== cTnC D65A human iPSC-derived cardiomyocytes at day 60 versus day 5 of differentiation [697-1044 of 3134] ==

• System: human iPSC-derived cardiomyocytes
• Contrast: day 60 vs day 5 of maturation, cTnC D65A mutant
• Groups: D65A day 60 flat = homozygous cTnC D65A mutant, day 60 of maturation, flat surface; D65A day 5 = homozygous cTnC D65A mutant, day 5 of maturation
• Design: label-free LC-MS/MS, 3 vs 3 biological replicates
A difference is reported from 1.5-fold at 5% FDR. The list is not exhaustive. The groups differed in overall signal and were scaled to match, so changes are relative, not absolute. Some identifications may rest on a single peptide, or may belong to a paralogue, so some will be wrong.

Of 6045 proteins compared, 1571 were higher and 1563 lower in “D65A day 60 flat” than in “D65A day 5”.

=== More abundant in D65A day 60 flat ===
Gene,Protein id,Protein name,Fold,Replicates agreeing
PYGM,P11217,"Glycogen phosphorylase, muscle form",15×,3/3
BGN,P21810,Biglycan,15×,3/3
RASSF4,Q9H2L5,Ras association domain-containing protein 4,15×,3/3
POMGNT2,Q8NAT1,"Protein O-linked-mannose beta-1,4-N-acetylglucosaminyltransferase 2",15×,3/3
COL18A1,P39060,Collagen alpha-1(XVIII) chain,15×,3/3
GOLGA1,Q92805,Golgin subfamily A member 1,15×,3/3
ATP1B1,P05026,Sodium/potassium-transporting ATPase subunit beta-1,15×,3/3
ACADS,P16219,"Short-chain specific acyl-CoA dehydrogenase, mitochondrial",15×,3/3
NID2,Q14112,Nidogen-2,15×,3/3
MYH6,P13533,Myosin-6,15×,3/3
PPP2R5A,Q15172,Serine/threonine-protein phosphatase 2A 56 kDa regulatory subunit alpha isoform,14×,3/3
CRYAB,P02511,Alpha-crystallin B chain,14×,3/3
ITGA7,Q13683,Integrin alpha-7,14×,3/3
MIB2,H0YAM8,RING-type E3 ubiquitin transferase,14×,3/3
PRKAA2,A0A087WXX9,5'-AMP-activated protein kinase catalytic subunit alpha-2,14×,3/3
SRP19,A0A087WYR0,Signal recognition particle 19 kDa protein,14×,3/3
DES,P17661,Desmin,14×,3/3
ATP5F1A,P25705,"ATP synthase F(1) complex subunit alpha, mitochondrial",14×,3/3
KRT7,P08729,"Keratin, type II cytoskeletal 7",14×,3/3
SLC8A1,P32418,Sodium/calcium exchanger 1,14×,3/3
DPP8,Q6V1X1,Dipeptidyl peptidase 8,14×,3/3
SIGMAR1,Q5T1J1,Sigma 1-type opioid receptor,13×,3/3
AK1,P00568,Adenylate kinase isoenzyme 1,13×,3/3
SLC25A11,Q02978,Mitochondrial 2-oxoglutarate/malate carrier protein,13×,3/3
LACTB,P83111,"Serine beta-lactamase-like protein LACTB, mitochondrial",13×,3/3
CRYM,Q14894,Ketimine reductase mu-crystallin,13×,3/3
MSRA,Q9UJ68,Mitochondrial peptide methionine sulfoxide reductase,13×,3/3
OGN,P20774,Mimecan,13×,3/3
PAM,P19021,Peptidyl-glycine alpha-amidating monooxygenase,13×,3/3
BCAM,P50895,Basal cell adhesion molecule,13×,3/3
SPHKAP,Q2M3C7,A-kinase anchor protein SPHKAP,13×,3/3
HID1,Q8IV36,Protein HID1,13×,3/3
BMP5,P22003,Bone morphogenetic protein 5,13×,3/3
GSTM3,P21266,Glutathione S-transferase Mu 3,13×,3/3
NID1,P14543,Nidogen-1,13×,3/3
ME1,P48163,NADP-dependent malic enzyme,13×,3/3
PPIC,P45877,Peptidyl-prolyl cis-trans isomerase C,13×,3/3
CLCC1,Q96S66,Chloride channel CLIC-like protein 1,13×,3/3
RYR2,Q92736,Ryanodine receptor 2,13×,3/3
CNN1,P51911,Calponin-1,12×,3/3
ANK2,A0A5F9ZGS5,Ankyrin-2,12×,3/3
PPP1R14A,Q96A00,Protein phosphatase 1 regulatory subunit 14A,12×,3/3
SAR1B,D6R9R5,GTP-binding protein SAR1b,12×,3/3
NFIC,P08651,Nuclear factor 1 C-type,12×,3/3
WFS1,H0Y9G5,Wolframin,12×,3/3
DTX3L,Q8TDB6,E3 ubiquitin-protein ligase DTX3L,12×,3/3
CYFIP2,E7EW33,Cytoplasmic FMR1-interacting protein 2,12×,3/3
TNFAIP8,O95379,Tumor necrosis factor alpha-induced protein 8,12×,3/3
PIEZO1,Q92508,Piezo-type mechanosensitive ion channel component 1,12×,3/3
OPA3,Q9H6K4,Optic atrophy 3 protein,12×,3/3
PRKCA,P17252,Protein kinase C alpha type,12×,3/3
CSGALNACT2,Q8N6G5,Chondroitin sulfate N-acetylgalactosaminyltransferase 2,12×,3/3
PHLDB2,Q86SQ0,Pleckstrin homology-like domain family B member 2,12×,3/3
TNNC1,P63316,"Troponin C, slow skeletal and cardiac muscles",12×,3/3
ATP6V1G2,O95670,V-type proton ATPase subunit G 2,12×,3/3
AKTIP,Q9H8T0,AKT-interacting protein,12×,3/3
WIPI1,Q5MNZ9,WD repeat domain phosphoinositide-interacting protein 1,12×,3/3
CAVIN1,Q6NZI2,Caveolae-associated protein 1,12×,3/3
MAN2B2,Q9Y2E5,Epididymis-specific alpha-mannosidase,12×,3/3
MAPKAPK3,Q16644,MAP kinase-activated protein kinase 3,11×,3/3
LGALS3BP,Q08380,Galectin-3-binding protein,11×,3/3
SEPTIN6,Q14141,Septin-6,11×,3/3
NMNAT1,Q9HAN9,Nicotinamide/nicotinic acid mononucleotide adenylyltransferase 1,11×,3/3
NDUFB1,O75438,NADH dehydrogenase [ubiquinone] 1 beta subcomplex subunit 1,11×,3/3
EPHA2,P29317,Ephrin type-A receptor 2,11×,3/3
TRPM4,Q8TD43,Transient receptor potential cation channel subfamily M member 4,11×,3/3
ETFDH,Q16134,"Electron transfer flavoprotein-ubiquinone oxidoreductase, mitochondrial",11×,3/3
ECHDC2,F5GWU3,"Enoyl-CoA hydratase domain-containing protein 2, mitochondrial",11×,3/3
NIPSNAP3B,Q9BS92,Protein NipSnap homolog 3B,11×,3/3
TMEM245,H7C0G1,Transmembrane protein 245,11×,3/3
PI4KA,P42356,Phosphatidylinositol 4-kinase alpha,11×,3/3
RDH13,G8JLA1,Retinol dehydrogenase 13,11×,3/3
MRPL9,Q9BYD2,Large ribosomal subunit protein bL9m,11×,3/3
FYCO1,Q9BQS8,FYVE and coiled-coil domain-containing protein 1,11×,3/3
DCLK1,O15075,Serine/threonine-protein kinase DCLK1,11×,3/3
FAM98C,Q17RN3,Protein FAM98C,11×,3/3
ATPAF2,Q8N5M1,ATP synthase mitochondrial F1 complex assembly factor 2,11×,3/3
CAMK2B,Q13554,Calcium/calmodulin-dependent protein kinase type II subunit beta,11×,3/3
ACOT13,Q9NPJ3,Acyl-coenzyme A thioesterase 13,10×,3/3
UBR3,Q6ZT12,E3 ubiquitin-protein ligase UBR3,10×,3/3
ENO3,P13929,Beta-enolase,10×,3/3
MAPRE3,C9JB30,Microtubule-associated protein RP/EB family member 3,10×,3/3
ITGB3,P05106,Integrin beta-3,10×,3/3
ANK3,Q12955,Ankyrin-3,10×,3/3
PRUNE1,Q86TP1,Exopolyphosphatase PRUNE1,10×,3/3
SDHD,O14521,"Succinate dehydrogenase [ubiquinone] cytochrome b small subunit, mitochondrial",10×,3/3
MCAM,P43121,Cell surface glycoprotein MUC18,10×,3/3
KLHL22,Q53GT1,Kelch-like protein 22,10×,3/3
PCDH18,B4DLR6,Protocadherin-18,10×,2/2
IDH2,P48735,"Isocitrate dehydrogenase [NADP], mitochondrial",9.9×,3/3
ERBB4,Q15303,Receptor tyrosine-protein kinase erbB-4,9.9×,3/3
EIF4G2,D3DQV9,Eukaryotic translation initiation factor 4 gamma 2,9.9×,3/3
ACSF2,Q96CM8,"Medium-chain acyl-CoA ligase ACSF2, mitochondrial",9.9×,3/3
PYGB,P11216,"Glycogen phosphorylase, brain form",9.8×,3/3
ATP5PB,P24539,"ATP synthase peripheral stalk subunit b, mitochondrial",9.8×,3/3
SLC25A51,Q9H1U9,Mitochondrial nicotinamide adenine dinucleotide transporter SLC25A51,9.8×,3/3
LPL,P06858,Lipoprotein lipase,9.8×,3/3
CTSB,P07858,Cathepsin B,9.8×,3/3
EVI5L,Q96CN4,EVI5-like protein,9.7×,2/2
GASK1B,Q6UWH4,Golgi-associated kinase 1B,9.7×,3/3
LGALS3,G3V3R6,Galectin,9.7×,3/3
LOXL2,Q9Y4K0,Lysyl oxidase homolog 2,9.7×,3/3
NDEL1,A6NIZ0,Nuclear distribution protein nudE-like 1,9.6×,2/2
TPM2,A7XZE4,Beta tropomyosin isoform,9.5×,3/3
PGAM5,Q96HS1,"Serine/threonine-protein phosphatase PGAM5, mitochondrial",9.5×,3/3
BDH2,Q9BUT1,Dehydrogenase/reductase SDR family member 6,9.5×,3/3
SLC25A4,P12235,ADP/ATP translocase 1,9.5×,3/3
CCN2,P29279,CCN family member 2,9.5×,3/3
MAPKAP1,Q9BPZ7,Target of rapamycin complex 2 subunit MAPKAP1,9.5×,3/3
MECP2,P51608,Methyl-CpG-binding protein 2,9.4×,3/3
MBOAT7,Q96N66,Membrane-bound acylglycerophosphatidylinositol O-acyltransferase MBOAT7,9.4×,2/2
PRKAB2,O43741,5'-AMP-activated protein kinase subunit beta-2,9.4×,3/3
ADHFE1,Q8IWW8,"Hydroxyacid-oxoacid transhydrogenase, mitochondrial",9.4×,3/3
HSPA14,Q0VDF9,Heat shock 70 kDa protein 14,9.3×,3/3
TNNI1,A0A087WT47,"Troponin I, slow skeletal muscle",9.3×,3/3
ABCB7,A0A087WW65,"ATP-binding cassette sub-family B member 7, mitochondrial",9.2×,3/3
EPPK1,P58107,Epiplakin,9.2×,3/3
SOD2,P04179,"Superoxide dismutase [Mn], mitochondrial",9.2×,3/3
CBR4,Q8N4T8,3-oxoacyl-[acyl-carrier-protein] reductase,9.2×,3/3
ABCD1,P33897,ATP-binding cassette sub-family D member 1,9.2×,3/3
HADHA,H0YFD6,Enoyl-CoA hydratase,9.1×,3/3
SYDE1,Q6ZW31,Rho GTPase-activating protein SYDE1,9.1×,3/3
PNMA1,Q8ND90,Paraneoplastic antigen Ma1,9.1×,3/3
ARMC10,C9J5N7,Armadillo repeat-containing protein 10,9.1×,3/3
MT-CO1,P00395,Cytochrome c oxidase subunit 1,9.1×,3/3
RTN4,Q9NQC3,Reticulon-4,9×,3/3
NIPSNAP3A,Q9UFN0,Protein NipSnap homolog 3A,9×,3/3
ACSS2,Q9NR19,"Acetyl-coenzyme A synthetase, cytoplasmic",9×,3/3
NAAA,Q02083,N-acylethanolamine-hydrolyzing acid amidase,9×,3/3
KIF13A,A0A1B0GUA8,Kinesin-like protein KIF13A,9×,3/3
MYL9,P24844,Myosin regulatory light polypeptide 9,9×,3/3
PDK2,Q15119,"[Pyruvate dehydrogenase (acetyl-transferring)] kinase isozyme 2, mitochondrial",9×,3/3
CAMK2D,Q13557,Calcium/calmodulin-dependent protein kinase type II subunit delta,9×,3/3
LPCAT4,Q643R3,Lysophospholipid acyltransferase LPCAT4,9×,3/3
ALDH9A1,P49189,4-trimethylaminobutyraldehyde dehydrogenase,9×,3/3
SLC25A3,F8VVM2,"Phosphate carrier protein, mitochondrial",8.9×,3/3
HTRA2,O43464,"Serine protease HTRA2, mitochondrial",8.9×,3/3
MGST3,O14880,"Glutathione S-transferase 3, mitochondrial",8.9×,3/3
TECPR1,Q7Z6L1,Tectonin beta-propeller repeat-containing protein 1,8.8×,3/3
IDH3B,O43837,"Isocitrate dehydrogenase [NAD] subunit beta, mitochondrial",8.8×,3/3
PRKACA,P17612,cAMP-dependent protein kinase catalytic subunit alpha,8.8×,3/3
ACAT1,A0A5F9ZHL1,"Acetyl-CoA acetyltransferase, mitochondrial",8.8×,3/3
PDSS2,Q86YH6,All trans-polyprenyl-diphosphate synthase PDSS2,8.8×,3/3
MAN2C1,Q9NTJ4,Alpha-mannosidase 2C1,8.7×,3/3
TCF12,H0YNP8,Transcription factor 12,8.7×,2/2
DSTYK,Q6XUX3,Dual serine/threonine and tyrosine protein kinase,8.7×,3/3

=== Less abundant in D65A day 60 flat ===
Gene,Accession,Description,Fold,Replicates agreeing
ABI2,Q9NYB9,Abl interactor 2,10×,2/2
GSTCD,D6R9W2,Glutathione S-transferase C-terminal domain-containing protein,10×,2/2
NCAPH,E9PHA2,Condensin complex subunit 2,10×,3/3
TMOD3,Q9NYL9,Tropomodulin-3,9.9×,3/3
ZNF423,F5H7S1,Zinc finger protein 423,9.9×,3/3
NOB1,Q9ULX3,RNA-binding protein NOB1,9.9×,3/3
DUT,A0A0C4DGL3,Deoxyuridine 5'-triphosphate nucleotidohydrolase,9.9×,3/3
NUP50,Q9UKX7,Nuclear pore complex protein Nup50,9.9×,3/3
ARL6IP6,Q8N6S5,ADP-ribosylation factor-like protein 6-interacting protein 6,9.7×,2/2
KIN,O60870,DNA/RNA-binding protein KIN17,9.7×,3/3
CHAF1B,Q13112,Chromatin assembly factor 1 subunit B,9.6×,3/3
GNG5,P63218,Guanine nucleotide-binding protein G(I)/G(S)/G(O) subunit gamma-5,9.6×,3/3
TRMT6,Q9UJA5,tRNA (adenine(58)-N(1))-methyltransferase non-catalytic subunit TRM6,9.6×,3/3
EIF1AX,P47813,"Eukaryotic translation initiation factor 1A, X-chromosomal",9.6×,3/3
FAIM,Q9NVQ4,Fas apoptotic inhibitory molecule 1,9.6×,2/2
SH3BP4,Q9P0V3,SH3 domain-binding protein 4,9.5×,3/3
NCAPD3,P42695,Condensin-2 complex subunit D3,9.5×,3/3
RTF1,Q92541,RNA polymerase-associated protein RTF1 homolog,9.4×,3/3
DPF2,J3KMZ8,Zinc finger protein ubi-d4,9.4×,3/3
L1RE1,Q9UN81,LINE-1 retrotransposable element ORF1 protein,9.3×,2/2
RSF1,Q96T23,Remodeling and spacing factor 1,9.3×,3/3
MCM4,P33991,DNA replication licensing factor MCM4,9.2×,3/3
ORC3,Q9UBD5,Origin recognition complex subunit 3,9.2×,3/3
PAF1,Q8N7H5,RNA polymerase II-associated factor 1 homolog,9.2×,3/3
RPS6KA1,Q15418,Ribosomal protein S6 kinase alpha-1,9.2×,3/3
CHTF18,A0A0D9SF58,Chromosome transmission fidelity protein 18 homolog,9.1×,3/3
PIK3C2A,O00443,Phosphatidylinositol 4-phosphate 3-kinase C2 domain-containing subunit alpha,9.1×,3/3
MRFAP1,Q9Y605,MORF4 family-associated protein 1,9.1×,3/3
LRWD1,Q9UFC0,Leucine-rich repeat and WD repeat-containing protein 1,9×,3/3
NSD1,Q96L73,"Histone-lysine N-methyltransferase, H3 lysine-36 specific",9×,2/2
MCM3,P25205,DNA replication licensing factor MCM3,9×,3/3
CCDC43,Q96MW1,Coiled-coil domain-containing protein 43,9×,3/3
KIF23,A0A7I2V5Y5,Kinesin-like protein,9×,2/2
ITGA6,P23229,Integrin alpha-6,8.9×,3/3
MYO5B,Q9ULV0,Unconventional myosin-Vb,8.8×,2/2
RBM28,Q9NW13,RNA-binding protein 28,8.8×,3/3
CDKN2AIPNL,Q96HQ2,CDKN2AIP N-terminal-like protein,8.8×,3/3
INPP5B,P32019,"Type II inositol 1,4,5-trisphosphate 5-phosphatase",8.7×,2/2
NOP2,P46087,28S rRNA (cytosine(4447)-C(5))-methyltransferase,8.7×,3/3
NOLC1,A0A0A0MRM9,Nucleolar and coiled-body phosphoprotein 1,8.7×,3/3
PARG,Q86W56,Poly(ADP-ribose) glycohydrolase,8.7×,3/3
ARID2,Q68CP9,AT-rich interactive domain-containing protein 2,8.6×,3/3
CIP2A,A0A087X211,Protein CIP2A,8.6×,2/2
EXOSC7,Q15024,Exosome complex component RRP42,8.6×,3/3
BCAT1,P54687,"Branched-chain-amino-acid aminotransferase, cytosolic",8.5×,3/3
CNOT2,F8VV52,CCR4-NOT transcription complex subunit 2,8.5×,3/3
RSBN1,A0A0C4DGT8,Lysine-specific demethylase 9,8.5×,3/3
C1GALT1,Q9NS00,Glycoprotein-N-acetylgalactosamine 3-beta-galactosyltransferase 1,8.5×,2/2
TRUB1,Q8WWH5,Pseudouridylate synthase TRUB1,8.4×,3/3
CWF19L2,Q2TBE0,CWF19-like protein 2,8.4×,2/2
PPME1,Q9Y570,Protein phosphatase methylesterase 1,8.4×,3/3
FGD6,Q6ZV73,"FYVE, RhoGEF and PH domain-containing protein 6",8.4×,3/3
SLC4A1AP,Q9BWU0,Kanadaptin,8.4×,3/3
CYP26A1,O43174,Cytochrome P450 26A1,8.3×,3/3
LARP1,Q6PKG0,La-related protein 1,8.3×,3/3
SH3BP1,Q9Y3L3,SH3 domain-binding protein 1,8.3×,3/3
CGN,Q9P2M7,Cingulin,8.3×,3/3
SNRNP27,Q8WVK2,U4/U6.U5 small nuclear ribonucleoprotein 27 kDa protein,8.2×,2/2
USP10,Q14694,Ubiquitin carboxyl-terminal hydrolase 10,8.2×,3/3
SART1,O43290,U4/U6.U5 tri-snRNP-associated protein 1,8.2×,3/3
CDCA7L,Q96GN5,Cell division cycle-associated 7-like protein,8.2×,3/3
TOE1,Q96GM8,Target of EGR1 protein 1,8.2×,3/3
ROR2,Q01974,Tyrosine-protein kinase transmembrane receptor ROR2,8.1×,2/2
C5orf22,Q49AR2,UPF0489 protein C5orf22,8.1×,3/3
WDR75,Q8IWA0,WD repeat-containing protein 75,8.1×,3/3
RBM26,Q5T8P6,RNA-binding protein 26,8.1×,3/3
ZNF326,Q5BKZ1,DBIRD complex subunit ZNF326,8×,3/3
RNPS1,H3BMM9,RNA-binding protein with serine-rich domain 1,8×,3/3
CHD3,Q12873,Chromodomain-helicase-DNA-binding protein 3,8×,3/3
LAMTOR3,Q9UHA4,Ragulator complex protein LAMTOR3,8×,3/3
TTF2,Q9UNY4,Transcription termination factor 2,8×,2/2
TAF7,Q15545,Transcription initiation factor TFIID subunit 7,8×,3/3
UBL4A,P11441,Ubiquitin-like protein 4A,7.9×,3/3
ICE1,Q9Y2F5,Little elongation complex subunit 1,7.9×,2/2
POLD2,P49005,DNA polymerase delta subunit 2,7.9×,3/3
THRAP3,Q9Y2W1,Thyroid hormone receptor-associated protein 3,7.9×,3/3
MPHOSPH6,H3BNT4,M-phase phosphoprotein 6,7.9×,3/3
NIFK,Q9BYG3,MKI67 FHA domain-interacting nucleolar phosphoprotein,7.9×,3/3
RCL1,Q9Y2P8,RNA 3'-terminal phosphate cyclase-like protein,7.8×,3/3
BAIAP2L1,Q9UHR4,BAR/IMD domain-containing adapter protein 2-like 1,7.8×,2/2
SKA3,Q8IX90,Spindle and kinetochore-associated protein 3,7.8×,2/2
PRIM2,A0A5F9ZHU7,DNA primase large subunit,7.8×,3/3
SHTN1,A0MZ66,Shootin-1,7.7×,3/3
NUP155,O75694,Nuclear pore complex protein Nup155,7.7×,2/2
CCDC124,Q96CT7,Coiled-coil domain-containing protein 124,7.7×,3/3
THOC3,Q96J01,THO complex subunit 3,7.7×,3/3
SKA1,Q96BD8,SKA complex subunit 1,7.7×,3/3
CREBBP,Q92793,CREB-binding protein,7.6×,2/2
GNL2,Q13823,Nucleolar GTP-binding protein 2,7.6×,3/3
MRPL11,H0YCD5,"39S ribosomal protein L11, mitochondrial",7.6×,2/2
FADS1,A0A0A0MR51,Acyl-CoA (8-3)-desaturase,7.6×,3/3
DPPA4,Q7L190,Developmental pluripotency-associated protein 4,7.5×,3/3
WIZ,B9EGQ5,Protein Wiz,7.5×,3/3
RPL31,H7C2W9,60S ribosomal protein L31,7.5×,3/3
NDUFA2,O43678,NADH dehydrogenase [ubiquinone] 1 alpha subcomplex subunit 2,7.4×,2/2
PPP4R2,Q9NY27,Serine/threonine-protein phosphatase 4 regulatory subunit 2,7.4×,3/3
EPS8L2,A0A3B3ISQ4,Epidermal growth factor receptor kinase substrate 8-like protein 2,7.4×,2/2
GEMIN4,I3L2C7,Gem-associated protein 4,7.4×,3/3
EPB41,A0A2R8Y7Y3,Protein 4.1,7.4×,2/2
CTCF,A0A2R8Y595,Transcriptional repressor CTCF,7.4×,3/3
RBMX,H3BT71,"RNA-binding motif protein, X chromosome",7.3×,3/3
RNGTT,O60942,mRNA-capping enzyme,7.3×,3/3
DBI,B8ZWD1,Acyl-CoA-binding protein,7.3×,3/3
DLGAP4,Q9Y2H0,Disks large-associated protein 4,7.3×,3/3
RCOR2,Q8IZ40,REST corepressor 2,7.3×,3/3
ZC3HAV1,Q7Z2W4,Zinc finger CCCH-type antiviral protein 1,7.2×,3/3
ZPR1,H7BZM7,Zinc finger protein ZPR1,7.2×,3/3
CFDP1,Q9UEE9,Craniofacial development protein 1,7.2×,3/3
RRM2,P31350,Ribonucleoside-diphosphate reductase subunit M2,7.1×,3/3
CENPF,P49454,Centromere protein F,7.1×,3/3
MAK16,Q9BXY0,Protein MAK16 homolog,7.1×,3/3
ELAVL1,Q15717,ELAV-like protein 1,7.1×,3/3
NUDC,Q9Y266,Nuclear migration protein nudC,7.1×,3/3
PHIP,Q8WWQ0,PH-interacting protein,7.1×,3/3
MRPL42,Q9Y6G3,Large ribosomal subunit protein mL42,7.1×,3/3
SETD1A,O15047,Histone-lysine N-methyltransferase SETD1A,7×,2/2
A0A3B3ITS5,A0A3B3ITS5,DNA polymerase alpha subunit B,7×,3/3
STK4,Q13043,Serine/threonine-protein kinase 4,6.9×,3/3
IFT74,Q96LB3,Intraflagellar transport protein 74 homolog,6.9×,3/3
DDX52,Q9Y2R4,Probable ATP-dependent RNA helicase DDX52,6.9×,3/3
HELLS,Q9NRZ9,Lymphoid-specific helicase,6.9×,3/3
PPHLN1,Q8NEY8,Periphilin-1,6.8×,3/3
TAF1L,Q8IZX4,Transcription initiation factor TFIID subunit 1-like,6.8×,3/3
RXRA,A0A5F9ZHH6,Retinoic acid receptor RXR-alpha,6.8×,3/3
RPLP1,P05386,Large ribosomal subunit protein P1,6.8×,3/3
POLD1,M0R2B7,DNA polymerase,6.8×,3/3
SCML2,Q9UQR0,Sex comb on midleg-like protein 2,6.7×,3/3
NUP58,Q9BVL2,Nucleoporin p58/p45,6.7×,3/3
KHSRP,Q92945,Far upstream element-binding protein 2,6.7×,3/3
NCOR2,C9JE98,Nuclear receptor corepressor 2,6.7×,3/3
H2BC13,Q99880,Histone H2B type 1-L,6.7×,3/3
FHL3,Q13643,Four and a half LIM domains protein 3,6.6×,3/3
C2orf49,Q9BVC5,Ashwin,6.6×,3/3
HMGN5,Q5JSL0,High mobility group nucleosome-binding domain-containing protein 5,6.6×,3/3
ARL6IP4,F8WCT1,ADP-ribosylation factor-like protein 6-interacting protein 4,6.5×,3/3
LIMA1,Q9UHB6,LIM domain and actin-binding protein 1,6.5×,3/3
PPP6R1,Q9UPN7,Serine/threonine-protein phosphatase 6 regulatory subunit 1,6.5×,3/3
SUPT4H1,P63272,Transcription elongation factor SPT4,6.5×,3/3
MOV10,Q9HCE1,Helicase MOV-10,6.5×,3/3
PRPF4,O43172,U4/U6 small nuclear ribonucleoprotein Prp4,6.5×,3/3
DSG2,Q14126,Desmoglein-2,6.4×,3/3
RASSF8,Q8NHQ8,Ras association domain-containing protein 8,6.4×,3/3
PARP2,G3V167,Poly [ADP-ribose] polymerase,6.4×,2/2
TNKS1BP1,Q9C0C2,182 kDa tankyrase-1-binding protein,6.4×,3/3
FTSJ3,Q8IY81,pre-rRNA 2'-O-ribose RNA methyltransferase FTSJ3,6.4×,3/3
TTC21B,A0A7P0T962,Tetratricopeptide repeat protein 21B,6.4×,3/3
POLR1F,Q3B726,DNA-directed RNA polymerase I subunit RPA43,6.4×,3/3

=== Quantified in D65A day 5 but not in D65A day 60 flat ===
Symbol,Accession,Description,Replicates detected
VWF,P04275,von Willebrand factor,3/3
ENTR1,Q96C92,Endosome-associated-trafficking regulator 1,3/3
KIAA1958,Q8N8K9,Uncharacterized protein KIAA1958,3/3
C10orf90,S4R3N7,(E2-independent) E3 ubiquitin-conjugating enzyme FATS,3/3
RAP1GAP,F2Z357,Rap1 GTPase-activating protein 1,3/3
ZNF598,H3BQQ2,E3 ubiquitin-protein ligase ZNF598,3/3
HTRA3,P83110,Serine protease HTRA3,3/3
TCEA2,Q86VL0,TCEA2 protein,3/3
CENPP,X6R9C8,Centromere protein P,3/3
SIX4,G3V2N2,Homeobox protein SIX4,3/3
TEX30,A0A0C4DFW4,Testis-expressed protein 30,3/3
GAN,Q9H2C0,Gigaxonin,3/3
CDV3,Q9UKY7,Protein CDV3 homolog,3/3
CENPQ,Q7L2Z9,Centromere protein Q,3/3
FUT7,Q11130,"Alpha-(1,3)-fucosyltransferase 7",3/3
SIRT6,M0QXA0,NAD-dependent protein deacetylase sirtuin-6,3/3
HELB,F5H1I4,DNA helicase B,3/3
LRIF1,Q5T3J3,Ligand-dependent nuclear receptor-interacting factor 1,3/3
KAT5,Q92993,Histone acetyltransferase KAT5,3/3
KIF18A,Q8NI77,Kinesin-like protein KIF18A,3/3
ING3,Q9NXR8,Inhibitor of growth protein 3,3/3
CKAP2L,Q8IYA6,Cytoskeleton-associated protein 2-like,3/3
MYO5C,Q9NQX4,Unconventional myosin-Vc,3/3
IGSF1,Q8N6C5,Immunoglobulin superfamily member 1,3/3
SLC38A2,Q96QD8,Sodium-coupled neutral amino acid symporter 2,3/3
SPATS2,Q86XZ4,Spermatogenesis-associated serine-rich protein 2,3/3
NMT2,O60551,Glycylpeptide N-tetradecanoyltransferase 2,3/3
COP1,H0Y339,E3 ubiquitin-protein ligase COP1,3/3
CIZ1,F5H2X7,Cip1-interacting zinc finger protein,3/3
CTU2,H3BSW6,Cytoplasmic tRNA 2-thiolation protein 2,3/3
MSL1,J3QQY0,Male-specific lethal 1 homolog,3/3
DCAF1,Q9Y4B6,DDB1- and CUL4-associated factor 1,3/3
RNPC3,Q96LT9,RNA-binding region-containing protein 3,3/3
ATRN,O75882,Attractin,3/3
ZNF644,Q9H582,Zinc finger protein 644,3/3
RHPN2,Q8IUC4,Rhophilin-2,3/3
RSC1A1,Q92681,Regulatory solute carrier protein family 1 member 1,3/3
UNK,Q9C0B0,RING finger protein unkempt homolog,3/3
DNAH3,Q8TD57,Dynein axonemal heavy chain 3,3/3
ABHD17A,A0A7I2YQW9,Alpha/beta hydrolase domain-containing protein 17A,3/3
DTL,Q9NZJ0,Denticleless protein homolog,3/3
CLSPN,Q9HAW4,Claspin,3/3
SLC27A2,O14975,Long-chain fatty acid transport protein 2,3/3
ID1,P41134,DNA-binding protein inhibitor ID-1,3/3
LHX1,P48742,LIM/homeobox protein Lhx1,3/3
HPN,P05981,Serine protease hepsin,3/3
EXT2,Q93063,Exostosin-2,3/3
SEPTIN3,A0A2R8Y4H2,Neuronal-specific septin-3,3/3
A1CF,Q9NQ94,APOBEC1 complementation factor,3/3
ZNF660,Q6AZW8,Zinc finger protein 660,3/3
HS1BP3,Q53T59,HCLS1-binding protein 3,3/3
MSANTD2,A0A6I8PS01,Myb/SANT-like DNA-binding domain-containing protein 2,3/3
TRIM6,Q9C030,Tripartite motif-containing protein 6,3/3
KIF18B,A0A494BYR6,Kinesin-like protein,3/3
CEP162,Q5TB80,Centrosomal protein of 162 kDa,3/3